C-reactive protein (Crp) in Rattus norvegicus

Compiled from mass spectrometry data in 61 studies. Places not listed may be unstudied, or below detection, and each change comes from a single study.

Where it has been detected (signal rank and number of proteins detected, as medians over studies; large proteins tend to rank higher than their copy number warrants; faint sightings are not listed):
blood serum; no. 29 of 660 (2 studies, 23 to 35)
blood plasma; no. 22 of 230 (3 studies, 7 to 22)
cochlea; no. 170 of 2000 (1 study)
lung; no. 280 of 5100 (3 studies, 220 to 290)
saliva; no. 86 of 360 (1 study)
intestinal fluid; no. 120 of 480 (1 study)
heart left ventricle; no. 290 of 2800 (3 studies, 290 to 480)
primary hepatocytes; no. 280 of 2200 (1 study)
left atrium; no. 460 of 5600 (1 study)
blood; no. 230 of 1400 (1 study)
right atrium; no. 480 of 5700 (1 study)
testis; no. 420 of 2900 (3 studies, 340 to 1600)
periodontal ligament; no. 120 of 190 (1 study)
muscle; no. 330 of 1400 (1 study)
right ventricle; no. 670 of 5300 (1 study)
heart; no. 620 of 4100 (10 studies, middle half 450 to 940)
skin; no. 270 of 780 (1 study)
left ventricle; no. 720 of 5400 (1 study)
trigeminal ganglion; no. 740 of 4800 (1 study)
bronchoalveolar lavage fluid; no. 410 of 1100 (1 study)
liver; no. 730 of 3300 (12 studies, middle half 510 to 850)
cerebrospinal fluid; no. 390 of 730 (2 studies, 180 to 600)
skeletal muscle; no. 780 of 2600 (2 studies, 620 to 930)
spleen; no. 920 of 2600 (1 study)
kidney; no. 1200 of 4000 (6 studies, 720 to 2800)
colon; no. 960 of 1800 (1 study)
thymus; no. 1700 of 3800 (1 study)
submandibular gland; no. 1900 of 4700 (1 study)
cerebral cortex; no. 1700 of 3900 (1 study)
brain; no. 1900 of 3400 (4 studies, 640 to 4800)
lateral septum; no. 2000 of 3800 (1 study)
glomerulus; no. 2600 of 6200 (1 study)
hippocampus; no. 2800 of 6500 (2 studies, 2000 to 3700)
frontal cortex; no. 3100 of 6700 (1 study)
spinal cord; no. 3300 of 5600 (4 studies, 1100 to 3700)
heart primordium; no. 3800 of 7200 (1 study)
neurointermediate lobe of pituitary; no. 4300 of 7400 (2 studies, 4200 to 4500)
primitive heart tube; no. 4700 of 7100 (1 study)

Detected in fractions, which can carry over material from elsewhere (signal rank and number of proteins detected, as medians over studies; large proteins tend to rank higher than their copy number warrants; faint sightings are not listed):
blood plasma, depleted of abundant proteins; no. 41 of 270 (3 studies, 33 to 75)
liver, microsomes; no. 300 of 5400 (1 study)

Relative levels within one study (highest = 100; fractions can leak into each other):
heart 100, lung 66, testis 47, skeletal muscle 25, down to brain 5
lung 100, skeletal muscle 27, kidney 20, testis 14
microvascular fragment spheroids 100, angiotumoroids 13

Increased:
Walker 256 tumour-bearing vs healthy control, both sedentary [blood serum of adult rats]: 2.3x (n=5)
trained Walker 256 tumour-bearing vs healthy sedentary control [blood serum of adult rats]: 2.6x (n=5)
MCAO with 1 day reperfusion vs sham [right cerebral cortex of adult rats]: 2.5x (n=4)
MCAO with 14 days reperfusion vs sham [right cerebral cortex of adult rats]: 1.7x (n=4)
doxorubicin vs saline [hearts of young Sprague-Dawley rats, males and females pooled]: 2.1x (n=6)
3 h after oleic acid vs before treatment [lung tissue of rats]: 5.9x (n=3)
6 h after oleic acid vs before treatment [lung tissue of rats]: 5.1x (n=3)
24 h after oleic acid vs before treatment [lung tissue of rats]: 2.1x (n=3)
spinal cord injury vs sham-operated control [T10 spinal cord tissue of adult female rats]: 6.3x (n=3)
cryoapplication spinal cord injury site vs intact (15 h) [spinal cord of adult Sprague-Dawley rats]: 12x (n=2)

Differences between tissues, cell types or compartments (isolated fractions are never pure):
brain vs liver [Rattus norvegicus]: 2.1x lower (n=3)
kidney vs lung [Rattus norvegicus]: 3.8x lower (n=8, technical repeats)
tubules vs glomeruli, after ex vivo perifusion [Rattus norvegicus]: 4.5x lower (n=3)
liver vs brain [Rattus norvegicus]: 4.6x higher (n=8, technical repeats)
lung vs kidney [Rattus norvegicus]: 4.6x higher (n=4)
skeletal muscle vs liver, both fresh frozen [Rattus norvegicus]: 1.9x lower (n=4)
skeletal muscle vs heart [Rattus norvegicus]: 3.5x lower (n=8, technical repeats)